LIG1, DNA ligase 1 in Homo sapiens (entries 1 to 280 of 840)

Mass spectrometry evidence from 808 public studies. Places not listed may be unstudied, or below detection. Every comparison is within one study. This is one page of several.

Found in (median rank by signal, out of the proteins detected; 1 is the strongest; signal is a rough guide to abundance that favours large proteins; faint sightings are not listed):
- RC-K8 cells | no. 320 of 7800 (1 study)
- embryoid bodies | no. 320 of 7200 (1 study)
- ovarian clear cell carcinoma cells | no. 330 of 6100 (1 study)
- MEL202 R625G-DEG cells | no. 460 of 7900 (1 study)
- U1 cells (Homo sapiens with Human immunodeficiency virus 1) | no. 430 of 6400 (1 study)
- OCI-Ly1 cells | no. 480 of 7900 (1 study)
- NCM460 cells | no. 200 of 1300 (1 study)
- TEX cells | no. 490 of 6800 (1 study)
- KBM-7 cells | no. 580 of 7500 (1 study)
- MOLT-4 cells | no. 510 of 5600 (2 studies, 380 to 630)
- NALM-6 cells | no. 670 of 8100 (1 study)
- mammary epithelial and breast cancer cell lines | no. 490 of 4300 (1 study)
- P12-ICHIKAWA cells | no. 480 of 3300 (1 study)
- ALL-SIL cells | no. 500 of 3300 (1 study)
- WaGa cells (Homo sapiens with Merkel cell polyomavirus) | no. 560 of 4200 (1 study)
- SEM cells | no. 810 of 8100 (1 study)
- K029A cells | no. 730 of 6600 (1 study)
- KARPAS-45 cells | no. 520 of 3400 (1 study)
- U937 cells | no. 680 of 5400 (6 studies, 350 to 1300)
- cultured breast cell line | no. 780 of 6900 (1 study)
- LM2 cells | no. 810 of 7400 (1 study)
- A549-hACE2 cells (Homo sapiens with Severe acute respiratory syndrome coronavirus 2) | no. 780 of 6700 (1 study)
- PeTa cells | no. 580 of 3700 (1 study)
- CCRF-CEM cells | no. 580 of 3600 (1 study)
- T-ALL cells | no. 840 of 7500 (1 study)
- KM12L4a cells | no. 740 of 5600 (1 study)
- A549-hACE2 cells | no. 800 of 6700 (1 study)
- JJN-3 cells | no. 920 of 8400 (1 study)
- HaCaT cells (Homo sapiens with Human alphaherpesvirus 1) | no. 780 of 5800 (1 study)
- lymphoma cell lines | no. 980 of 9100 (1 study)
- NB4 cells | no. 730 of 4900 (2 studies, 560 to 890)
- KG-1a cells | no. 810 of 6000 (1 study)
- PEER cells | no. 620 of 3400 (1 study)
- HSB-2 cells | no. 620 of 3300 (1 study)
- 1BR3-hTERT cells | no. 950 of 7400 (1 study)
- KG-1 cells | no. 860 of 6000 (1 study)
- OCI cells | no. 600 of 2900 (1 study)
- giant cell tumor of bone cells | no. 940 of 7000 (1 study)
- BxPC-3 cells | no. 650 of 3400 (2 studies, 620 to 680)
- MUTZ-3 cells | no. 730 of 4200 (1 study)
- LOUCY cells | no. 690 of 3600 (1 study)
- ERα-CALUX cells | no. 780 of 4700 (1 study)
- PLB-985 cells | no. 880 of 5900 (1 study)
- A673 cells | no. 900 of 5900 (2 studies, 580 to 1200)
- KM12 cells | no. 880 of 5500 (2 studies, 620 to 1100)
- GP2d cells | no. 940 of 6200 (1 study)
- A549 cells (Homo sapiens with Simian adenovirus Y25 with Severe acute respiratory syndrome coronavirus 2) | no. 960 of 6400 (1 study)
- MOLT-16 cells | no. 710 of 3400 (1 study)
- B-ALL cells | no. 530 of 1800 (1 study)
- Jurkat cells | no. 960 of 5900 (18 studies, middle half 750 to 1300)
- RS4;11 cells | no. 980 of 5800 (1 study)
- MDA-MB-468 cells | no. 1000 of 6200 (4 studies, 970 to 1500)
- A549 cells (Homo sapiens with Influenza B virus) | no. 940 of 5300 (1 study)
- PL-21 cells | no. 990 of 5700 (1 study)
- SIG-M5 cells | no. 1000 of 5800 (1 study)
- stem cell-derived cerebral organoids | no. 990 of 5600 (1 study)
- UT-7 cells | no. 1000 of 5900 (1 study)
- AC16 cells (Homo sapiens with Severe acute respiratory syndrome coronavirus 2) | no. 880 of 4400 (1 study)
- HEK293T cells (Homo sapiens with Severe acute respiratory syndrome coronavirus 2) | no. 990 of 5200 (1 study)
- H9 embryonic stem cells | no. 930 of 4600 (1 study)
- SET-2 cells | no. 1100 of 5900 (1 study)
- prostate cancer cells | no. 1400 of 9600 (1 study)
- HPB-ALL cells | no. 800 of 3200 (1 study)
- bladder cancer cell lines | no. 990 of 4900 (1 study)
- DKFZ-BT40 cells | no. 1100 of 5600 (1 study)
- T2 cells | no. 980 of 4700 (1 study)
- MAST109 cells | no. 1300 of 8700 (1 study)
- diffuse intrinsic pontine glioma cells | no. 510 of 1200 (1 study)
- EOL-1 cells | no. 1100 of 5900 (1 study)
- DKFZ-BT66 cells | no. 1100 of 5700 (1 study)
- SNU-C5 cells (Homo sapiens with Escherichia coli) | no. 1400 of 9100 (1 study)
- HLE-B3 cells | no. 1000 of 4600 (1 study)
- HK-2 cells (Homo sapiens with Severe acute respiratory syndrome coronavirus 2) | no. 1000 of 4300 (1 study)
- HL-60 cells | no. 1000 of 4600 (6 studies, 650 to 2300)
- UM-UC-3 cells | no. 1000 of 4100 (2 studies, 580 to 1400)
- SeAx cells | no. 920 of 3500 (1 study)
- ML-2 cells | no. 1200 of 5800 (1 study)
- LNCaP AI cells | no. 1300 of 6700 (1 study)
- cancer cell lines | no. 1300 of 6900 (2 studies, 940 to 1700)
- A549 cells (Homo sapiens with Human adenovirus C serotype 5) | no. 1200 of 5600 (1 study)
- SW1990 cells | no. 1300 of 7000 (1 study)
- OCI-AML2 cells | no. 1100 of 5200 (2 studies, 1100 to 1200)
- embryonic stem cells | no. 1300 of 7100 (6 studies, 530 to 2700)
- U2OS cells | no. 1200 of 5200 (18 studies, middle half 780 to 1700)
- SD-1 cells | no. 1200 of 5700 (1 study)
- SNU-C5 cells | no. 1400 of 8000 (1 study)
- HUVEC-CS cells | no. 1300 of 5900 (1 study)
- LS180 cells | no. 1700 of 11000 (1 study)
- Ewing sarcoma xenograft tumors (Homo sapiens with Mus musculus) | no. 1200 of 5600 (1 study)
- IGROV1 cells | no. 1200 of 5200 (1 study)
- RPMI-8226 cells | no. 1300 of 6200 (2 studies, 790 to 1800)
- COR-L24 cells | no. 1600 of 8500 (1 study)
- LP-1 cells | no. 1500 of 8100 (1 study)
- MO3.13 cells | no. 860 of 2600 (2 studies, 770 to 960)
- colon cancer cells | no. 1300 of 6100 (1 study)
- activated CD4+ T cells | no. 1000 of 3400 (1 study)
- CD4+ T cells | no. 1500 of 7700 (3 studies, 180 to 2800)
- HEL92.1.7 cells | no. 1300 of 5800 (1 study)
- NCI-H929 cells | no. 1600 of 8500 (1 study)
- NCI-H660 cells | no. 1700 of 9500 (1 study)
- Burkitt lymphoma tumor | no. 1200 of 4900 (1 study)
- KM12SM cells | no. 1400 of 6700 (1 study)
- naive pluripotent stem cells | no. 1100 of 4300 (1 study)
- HAP1 cells | no. 1500 of 7000 (12 studies, middle half 1400 to 1800)
- induced pluripotent stem cells | no. 1500 of 7200 (19 studies, middle half 1100 to 1800)
- mammary xenograft tumor (Homo sapiens with Mus musculus) | no. 1600 of 8100 (1 study)
- Kasumi-1 cells | no. 1200 of 4500 (3 studies, 480 to 1200)
- SK-MEL-147 cells | no. 1600 of 8000 (1 study)
- SK-MEL-239 cells | no. 1200 of 4700 (1 study)
- NCI-H1568 cells | no. 1500 of 7200 (1 study)
- Panc 10.05 cells | no. 1300 of 5500 (1 study)
- OCI-AML5 cells | no. 1400 of 5900 (1 study)
- A549 cells (Homo sapiens with Influenza A virus) | no. 1500 of 7100 (4 studies, 1200 to 3500)
- THP-1 cells | no. 1400 of 5900 (12 studies, middle half 870 to 2100)
- renal proximal tubular epithelial cells (Homo sapiens with BK polyomavirus) | no. 1600 of 7500 (1 study)
- lung microvascular endothelial cells | no. 1200 of 4600 (1 study)
- JHOC-5 cells | no. 1500 of 6900 (2 studies, 1300 to 1700)
- iPSC-derived neural stem cells (Homo sapiens with Dengue virus) | no. 710 of 1500 (1 study)
- A-498 cells | no. 1600 of 7400 (1 study)
- SKOV3-IP1 cells | no. 1500 of 6300 (1 study)
- 1321N1 cells | no. 2000 of 11000 (1 study)
- OCI-AML3 cells | no. 1400 of 5200 (2 studies, 1200 to 1600)
- neural progenitor cells | no. 1600 of 7300 (3 studies, 1500 to 1900)
- LM3 cells | no. 1400 of 5300 (1 study)
- BLM cells | no. 1700 of 7700 (1 study)
- MV4-11 cells | no. 1500 of 6300 (6 studies, 620 to 2200)
- Flp-In 293 cells | no. 1700 of 7700 (1 study)
- A431 cells | no. 1700 of 8000 (2 studies, 1600 to 1900)
- HPAC cells | no. 1300 of 4300 (2 studies, 1000 to 1500)
- A549 cells | no. 1600 of 6500 (24 studies, middle half 1100 to 2000)
- GSC456 glioblastoma stem cells | no. 1600 of 7000 (1 study)
- MM.1S cells | no. 1500 of 5600 (8 studies, middle half 1100 to 1700)
- RKO cells | no. 1500 of 5600 (8 studies, middle half 1200 to 1700)
- T24 cells | no. 1700 of 7700 (2 studies, 1000 to 2500)
- Mast97 cells | no. 1900 of 8700 (1 study)
- low-density neutrophils | no. 1100 of 3200 (1 study)
- iPS cells | no. 1200 of 3800 (4 studies, 1100 to 1800)
- A2780 cells | no. 1700 of 7300 (3 studies, 1500 to 2600)
- PSN1 cells | no. 1900 of 8900 (1 study)
- HT-29 cells | no. 1800 of 7500 (5 studies, 330 to 2900)
- D283 Med cells | no. 2000 of 9600 (1 study)
- SK-BR-3 cells | no. 1500 of 5700 (2 studies, 1400 to 1700)
- Caki-2 cells | no. 1200 of 3300 (1 study)
- SUP-T1 cells | no. 1100 of 2700 (2 studies, 740 to 1400)
- renal proximal tubular epithelial cells | no. 1800 of 7500 (1 study)
- Flp-In T-REx 293 cells | no. 1900 of 8300 (1 study)
- Caco-2 cells (Homo sapiens with Severe acute respiratory syndrome coronavirus 2) | no. 1500 of 5200 (3 studies, 1400 to 1700)
- HaCaT cells | no. 1900 of 8400 (3 studies, 760 to 2700)
- SW48 cells | no. 1200 of 3400 (1 study)
- lymphoblastoid cells | no. 1200 of 3600 (2 studies, 790 to 1700)
- Caki-1 cells | no. 1200 of 3400 (1 study)
- SW620 cells | no. 1700 of 6500 (5 studies, 1000 to 2900)
- 92-1 cells | no. 1100 of 2900 (1 study)
- cultured cancer cells | no. 1900 of 8300 (1 study)
- K562 cells | no. 1600 of 5900 (23 studies, middle half 1300 to 2000)
- iPSC-derived neural stem cells | no. 810 of 1500 (1 study)
- MCF-7 cells | no. 1500 of 4800 (28 studies, middle half 1300 to 1900)
- hESC-derived organoids | no. 1800 of 7200 (1 study)
- neural stem cells | no. 1900 of 8400 (2 studies, 1800 to 2100)
- KMS-34 cells | no. 1400 of 4700 (1 study)
- HEL cells | no. 1600 of 5500 (1 study)
- PNT1A cells | no. 1500 of 5300 (1 study)
- LS1034 cells | no. 1900 of 7900 (1 study)
- MKL-1 cells (Homo sapiens with Merkel cell polyomavirus) | no. 1300 of 3900 (1 study)
- KM12C cells | no. 1700 of 6800 (1 study)
- JeKo-1 cells | no. 1600 of 5500 (1 study)
- Caco-2 cells | no. 1800 of 6800 (3 studies, 1700 to 2000)
- AsPC-1 cells | no. 1600 of 5300 (2 studies, 1500 to 1600)
- SK-MEL-28 cells | no. 2300 of 11000 (1 study)
- LX-2 cells | no. 1900 of 7300 (2 studies, 1700 to 2000)
- SW480 and SW620 cells | no. 1300 of 3700 (1 study)
- QBI-293 cells | no. 1800 of 7000 (1 study)
- 143B cells | no. 1500 of 4500 (1 study)
- WM239A cells | no. 1900 of 7200 (1 study)
- THP-1 cells (Homo sapiens with Semliki Forest virus) | no. 1500 of 4900 (1 study)
- MelJuSo cells | no. 1800 of 6700 (1 study)
- LS174T cells | no. 1500 of 4700 (2 studies, 1200 to 1900)
- MDA-MB-231-LM2 cells | no. 1700 of 5600 (1 study)
- 293T cells (Homo sapiens with Severe acute respiratory syndrome coronavirus 2) | no. 1900 of 7600 (1 study)
- OPM-2 cells | no. 2000 of 8100 (1 study)
- KURAMOCHI cells | no. 1600 of 5100 (1 study)
- Ishikawa cells | no. 1600 of 5400 (2 studies, 1100 to 2200)
- Calu-3 cells (Homo sapiens with Severe acute respiratory syndrome coronavirus 2) | no. 1900 of 7400 (3 studies, 1700 to 4400)
- CD8+ CAR-T cells | no. 1800 of 6400 (1 study)
- vertebra bone marrow | no. 1700 of 5400 (1 study)
- ME-1 cells | no. 1700 of 5800 (1 study)
- BT-20 cells | no. 1800 of 6000 (2 studies, 1300 to 2300)
- BT-474 cells | no. 1800 of 5800 (4 studies, 1200 to 2500)
- MEG-01 cells | no. 2000 of 7400 (1 study)
- ACHN cells | no. 1400 of 3400 (1 study)
- TT cells | no. 2100 of 8100 (1 study)
- iPSC-derived cardiomyocytes | no. 1900 of 6400 (4 studies, 1300 to 4300)
- HCT116 cells | no. 1800 of 5600 (30 studies, middle half 1500 to 2000)
- BeWo b30 cells | no. 1500 of 4000 (1 study)
- Huh7 cells (Homo sapiens with MERS coronavirus) | no. 1900 of 6900 (1 study)
- MOLM-13 cells | no. 1600 of 4800 (4 studies, 620 to 2000)
- induced regulatory T cells | no. 1400 of 3500 (1 study)
- trophoblast stem cells | no. 1700 of 5200 (2 studies, 1400 to 2000)
- HFFF2 cells (Homo sapiens with Human betaherpesvirus 5) | no. 1900 of 6800 (1 study)
- HD-MB03 cells | no. 1500 of 4300 (2 studies, 1200 to 1900)
- podocytes | no. 1200 of 2700 (2 studies, 1100 to 1300)
- NB1 cells | no. 2200 of 8300 (2 studies, 1500 to 2800)
- T cells | no. 1600 of 4400 (5 studies, 700 to 1800)
- SK-N-SH cells (Homo sapiens with Severe acute respiratory syndrome coronavirus 2) | no. 1600 of 4600 (1 study)
- cervical squamous cell carcinoma cells | no. 1900 of 6300 (1 study)
- iPSC-derived neural stem cells (Homo sapiens with Zika virus) | no. 920 of 1500 (1 study)
- gastric cancer cell lines | no. 2100 of 7500 (1 study)
- A549-ACE2 cells (Homo sapiens with Severe acute respiratory syndrome coronavirus 2) | no. 1800 of 5700 (3 studies, 1500 to 2100)
- A549-ACE2 cells | no. 1800 of 5700 (3 studies, 1300 to 1800)
- BT-549 cells | no. 2000 of 7000 (3 studies, 1300 to 2300)
- MM6 cells | no. 1800 of 5900 (1 study)
- MD55A3 cells | no. 2100 of 7700 (1 study)
- SKM-1 cells | no. 1900 of 6000 (1 study)
- osteosarcoma cells | no. 2000 of 7100 (1 study)
- urothelial cells (Homo sapiens with BK polyomavirus) | no. 2100 of 7500 (1 study)
- pelvis bone marrow | no. 1800 of 5500 (1 study)
- DLD-1 cells | no. 1500 of 3800 (9 studies, middle half 1200 to 2100)
- Ramos cells | no. 1600 of 4500 (5 studies, 1500 to 2000)
- urothelial cells | no. 2100 of 7500 (1 study)
- iPSC-derived neuronal cells | no. 2200 of 7600 (1 study)
- Mono-Mac-6 cells | no. 1900 of 6000 (1 study)
- hematopoietic stem cells | no. 1500 of 3500 (1 study)
- OKF6/TERT1 cells | no. 1600 of 4100 (1 study)
- HEK293 cells | no. 1900 of 6000 (44 studies, middle half 1600 to 2500)
- foreskin fibroblasts | no. 2100 of 7200 (1 study)
- low-grade serous ovarian cancer cells | no. 1400 of 3400 (1 study)
- UPMM3 cells | no. 1400 of 3200 (1 study)
- A549 cells (Homo sapiens with Severe acute respiratory syndrome coronavirus 2) | no. 1600 of 4100 (4 studies, 1300 to 2200)
- TIG-3 cells | no. 2100 of 6700 (1 study)
- MDA-MB-231 cells | no. 1700 of 4800 (30 studies, middle half 1300 to 2500)
- colorectal cancer organoids | no. 2000 of 6300 (2 studies, 1200 to 2800)
- PANC-1 and stellate cell co-culture | no. 1200 of 2200 (1 study)
- telencephalic organoids | no. 1900 of 5900 (1 study)
- SW480 cells | no. 2100 of 6900 (7 studies, 790 to 4100)
- SH-SY5Y cells | no. 2200 of 7500 (12 studies, middle half 1400 to 2600)
- tumor | no. 2000 of 6200 (1 study)
- JSQ-3 cells | no. 1500 of 3300 (1 study)
- HEK293 Flp-In cells | no. 2300 of 8400 (1 study)
- ventricular zone | no. 1300 of 2600 (1 study)
- Ewing sarcoma cells | no. 2200 of 7300 (1 study)
- ChiPS4 cells | no. 1600 of 3900 (1 study)
- Huh7 cells (Homo sapiens with Severe acute respiratory syndrome coronavirus 2) | no. 2000 of 5900 (2 studies, 1900 to 2000)
- Huh1 cells | no. 2000 of 5900 (2 studies, 1600 to 2400)
- SCC13 cells | no. 1700 of 4400 (1 study)
- SK-MEL-2 cells | no. 2100 of 6600 (1 study)
- U251 cells | no. 2100 of 6600 (2 studies, 1900 to 2400)
- MCF7 and T47D cells | no. 2200 of 7400 (1 study)
- trophectoderm-like cells | no. 2400 of 8600 (1 study)
- CD8+ T cells | no. 1400 of 2900 (1 study)
- KYSE-270 cells | no. 2400 of 8300 (1 study)
- HFFF-TERT fibroblasts (Homo sapiens with Vaccinia virus) | no. 2200 of 6900 (2 studies, 2000 to 2300)
- prostate tumor orthograft (Homo sapiens with Mus musculus) | no. 1400 of 3000 (1 study)
- neural stem cell spheroids | no. 1400 of 2600 (1 study)
- OE33 cells | no. 2000 of 5500 (1 study)
- T-REx-293 cells | no. 2200 of 7100 (2 studies, 1300 to 3200)
- MFM223 and MDA-MB-231 cells | no. 2200 of 6900 (1 study)
- iPSC-derived cardiac cells | no. 2200 of 6800 (1 study)
- VL-17A cells | no. 2100 of 6100 (1 study)
- dermal microvascular endothelial cells | no. 2200 of 6700 (2 studies, 1400 to 3000)
- HEK293T cells | no. 2000 of 5500 (40 studies, middle half 1200 to 2300)
- SK-OV-3 cells | no. 1900 of 4800 (3 studies, 1200 to 2300)
- HFFF-TERT fibroblasts | no. 2200 of 6900 (2 studies, 2100 to 2400)
- brain organoids (Homo sapiens with Oropouche virus) | no. 2000 of 5200 (1 study)
- C1R cells | no. 1300 of 2200 (1 study)
- SCC61 cells | no. 1600 of 3300 (1 study)
- VCaP cells | no. 2200 of 6300 (2 studies, 2100 to 2200)
- 22Rv1 cells | no. 2000 of 5200 (7 studies, 1300 to 4700)
- iPSC-derived cardiomyocyte differentiation culture | no. 1800 of 4400 (1 study)
- RPTEC/TERT1 cells | no. 1700 of 4000 (1 study)
- SU.86.86 cells | no. 2500 of 7900 (1 study)
- EGI-1 cells | no. 2100 of 5800 (1 study)
- induced neurons | no. 2100 of 5900 (3 studies, 1100 to 3400)
- osteoblasts | no. 2300 of 7100 (1 study)
- Huh7 cells | no. 2400 of 7500 (8 studies, middle half 2000 to 2900)
- breast | no. 2100 of 5900 (1 study)
- KCNR cells | no. 2600 of 8700 (1 study)
- medulloblastoma | no. 2500 of 7700 (2 studies, 2200 to 2700)
- fibroblasts (Homo sapiens with Murine respirovirus) | no. 2400 of 7300 (1 study)
- 293T cells | no. 2100 of 5400 (2 studies)
- HEK293A cells | no. 1900 of 4400 (1 study)